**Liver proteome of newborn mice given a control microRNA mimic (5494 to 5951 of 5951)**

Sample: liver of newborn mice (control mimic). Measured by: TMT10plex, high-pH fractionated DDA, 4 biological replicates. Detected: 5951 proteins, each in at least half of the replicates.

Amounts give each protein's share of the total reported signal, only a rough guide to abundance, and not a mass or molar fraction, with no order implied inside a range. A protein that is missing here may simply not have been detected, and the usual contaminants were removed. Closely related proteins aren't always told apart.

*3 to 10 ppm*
- Aar2
- Adgrl2
- Akap10
- Amy1
- Art4
- Ascc2
- Atp1b4
- Atp6ap2
- C1galt1c1
- C5ar1
- Cap2
- Ccnyl1
- Cdin1
- Cdyl
- Cfap20
- Chil3
- Clcn5
- Col15a1
- Colec11
- Cpd
- Cwc27
- Dapk3
- Ddx10
- Dennd2d
- Eml1
- Erh
- Fgd2
- Fgd4
- Ftsj1
- Fundc2
- Gab1
- Galnt7
- Gdpgp1
- Gigyf1
- Gle1
- Hdac4
- Itgb2l
- Lao1
- Lipc
- Lrrc14
- Lztr1
- Map3k11
- Mdp1
- Mmrn2
- Mrpl49
- Mthfs
- Mug1
- Mul1
- Mybpc2
- Mylk3
- Myoz2
- Ncapg2
- Nip7
- Nrp1
- Nup43
- Pcsk9
- Pde5a
- Pdgfrb
- Pgm5
- Pi4kb
- Plaat3
- Plxnd1
- Pola2
- Polb
- Polr2g
- Polr3d
- Ppp3r1
- Prkd3
- Prorsd1
- Ptcd2
- Pts
- Pus7l
- Q6PIU9 Uncharacterized protein FLJ45252 homolog
- Q91WD4 UPF0415 protein C7orf25 homolog
- Rab23
- Rad18
- Ralgapb
- Rapgef1
- Rapgef2
- Rarres2
- Rb1cc1
- Rbpms2
- Ripk4
- Rnf216
- Scyl3
- Secisbp2
- Selenoi
- Serpina10
- Sh3bp2
- Slc12a2
- Slc22a27
- Slc38a4
- Slc9a6
- Slco2a1
- Sparc
- Src
- Srcap
- Stard13
- Szt2
- Tab1
- Taf4
- Timmdc1
- Tle1
- Tmem19
- Tpx2
- Trio
- Trrap
- Tsc1
- Ttc7a
- Tubal3
- Tymp
- Ubap2
- Ube2s
- Ubr1
- Ubxn7
- Vrk3
- Xiap
- Zbtb7a
- Znf207

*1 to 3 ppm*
- 2310061I04Rik
- 2700097O09Rik
- Acat2
- Aff4
- Afg2a
- Aida
- Alg11
- Ankrd27
- Ankrd52
- Ap3s2
- Apobec2
- Arhgap29
- Arhgap31
- Arhgap4
- Arhgef10l
- Arhgef11
- Arhgef18
- Arid2
- Arid5b
- Arl10
- Arl15
- Asap2
- Atad5
- Atg2b
- Atg4b
- Atp13a3
- Atrnl1
- B3glct
- B4galt7
- Bcar1
- Bckdk
- Braf
- Brat1
- Bud23
- C2
- Camk2b
- Camk2g
- Card19
- Cdc42ep1
- Cdk17
- Cenph
- Cep135
- Champ1
- Chd8
- Cmip
- Cmtm6
- Cnnm3
- Cnot4
- Cnot7
- Cnpy4
- Commd9
- Cpn1
- Crybg1
- Ctdp1
- Cwc25
- Cyb5r4
- Cyp2b10
- Cyp2s1
- Cyp4f14
- Dapk2
- Dbr1
- Dennd4a
- Derl2
- Dgat1
- Dhx40
- Diaph3
- Dnaaf9
- Dnajc21
- Dock6
- Dock9
- Dop1a
- Dpysl5
- Dus2
- Dxo
- E2f4
- Ehbp1l1
- Eif2ak1
- Eif2d
- Ep400
- Epcam
- Ercc6l
- Exd2
- Fam120c
- Fastkd5
- Fbxo30
- Fbxw8
- Fcgr4
- Ferry3
- Fgd5
- Fgd6
- Fra10ac1
- Fyttd1
- Gdap2
- Glmn
- Gls
- Gm50478
- Gnpda2
- Gpatch1
- Grpel2
- Gspt2
- Gtf2h1
- Gxylt1
- H2-T23
- Haus8
- Hectd4
- Hells
- Hemk2
- Hgh1
- Homer2
- Hspb1
- Ifi30
- Igfals
- Inpp5k
- Ints8
- Ip6k1
- Ipo8
- Itga3
- Itpr3
- Jmjd6
- Kcnab2
- Kdm1b
- Kidins220
- Kif14
- Kif3a
- Kifbp
- Klhdc2
- Klhl9
- Klk14
- KRT8P11
- Kyat1
- Lcp2
- Lrch4
- Lrp6
- Lzts3
- Map1b
- Marchf5
- Mb21d2
- Med12
- Mettl14
- Mgam
- Mgme1
- Mical3
- Mideas
- Mier3
- Mif4gd
- Mlx
- Mphosph8
- Mpi
- Mroh1
- Mrps10
- Mst1
- Mtnd1
- Myh7b
- Naalad2
- Nacc1
- Ncapd3
- Ncdn
- Nckipsd
- Ndel1
- Nefm
- Nsd3
- Nsmce1
- Nxn
- Ogfod1
- Onecut2
- Orai1
- Orc3
- Pag1
- Pak1
- Pals1
- Pam
- Parp4
- Paxbp1
- Pdcd6
- Pde6c
- Pdzd11
- Pef1
- Pfdn4
- Pgm2l1
- Phc2
- Phykpl
- Pigg
- Pih1d1
- Pik3ca
- Pinx1
- Pitpnc1
- Plcb1
- Plcl2
- Plekhg3
- Pnliprp2
- Poglut2
- Pou2f1
- Prom1
- Prorp
- Prpf40b
- Psen1
- Ptma
- Ptprd
- Ptprg
- Pum2
- Pycard
- Q99KU6 Bombesin receptor-activated protein C6orf89 homolog
- Rab27b
- Rapgef4
- Rb1
- Rbbp9
- Rbfox2
- Rbms2
- Rcn2
- Rictor
- Rif1
- Riok2
- Rnase4
- Rnaseh2c
- Rpe
- Rpl7l1
- Rpp40
- Rreb1
- Sash3
- Scaf4
- Sde2
- Sec14l1
- Selenon
- Serpina7
- Setd6
- Slc12a4
- Slc39a10
- Smg8
- Smg9
- Smug1
- Spag7
- St3gal3
- Stard5
- Sting1
- Stk11
- Sumf1
- Tada1
- Taf6l
- Tatdn2
- Tbc1d1
- Tbc1d22a
- Thap11
- Them4
- Timm9
- Tlr3
- Tmem131
- Tmem86b
- Tmem87a
- Tmod1
- Tmppe
- Tnnt1
- Trex1
- Trit1
- Trmt1l
- Ttf2
- Tubgcp4
- Tubgcp6
- Ubap1
- Ubp1
- Ubqln2
- Ubr3
- Usp32
- Usp40
- Vav3
- Vps13b
- Vps37b
- Wdr4
- Wdr6
- Wdr76
- Yipf3
- Zc3hav1l
- Zgpat
- Znf512
- Znf655
- Znf771
- Znhit2

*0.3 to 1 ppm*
- Acnat2
- Acot6
- Adcy6
- Ago1
- Ajuba
- Aldh1l2
- Alkbh3
- Apobr
- Arhgap30
- Atp8b1
- Cdr2l
- Chp1
- Cma1
- Csta2
- Cuta
- Cyp7a1
- Dock5
- Dop1b
- Eps8
- Erbb3
- Ercc3
- Ewsr1
- Exosc4
- Gfra2
- Gnl3l
- Gramd2b
- Hs2st1
- Impdh1
- Itpk1
- Klhl25
- Ly6c1
- Map3k7
- Med6
- Mospd1
- Nck2
- Nfrkb
- Nfyc
- Ocln
- Pdzd8
- Phf3
- Plin5
- Pltp
- Ptcd1
- Rab29
- Rab3ip
- Rgl2
- Rspry1
- Sec22a
- Sh3bgr
- Smyd2
- Snx13
- Snx21
- Stk17b
- Stxbp5
- Tacc3
- Tfcp2
- Tlr2
- Trappc10
- Tsen54
- Ubr7
- Vamp5
- Wrnip1
- Zfp384